AKAP12, A-kinase anchoring protein 12, Chlorocebus sabaeus

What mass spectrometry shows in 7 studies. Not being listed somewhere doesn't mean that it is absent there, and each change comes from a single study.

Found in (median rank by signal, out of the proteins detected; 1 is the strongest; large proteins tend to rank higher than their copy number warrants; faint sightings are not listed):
• Vero E6 cells (Chlorocebus sabaeus with Severe acute respiratory syndrome coronavirus 2) [no. 280 of 2900 (6 studies, 180 to 1600)]
• Vero E6 cells [no. 500 of 5100 (2 studies, 270 to 720)]
• COS-7 cells [no. 730 of 7900 (1 study)]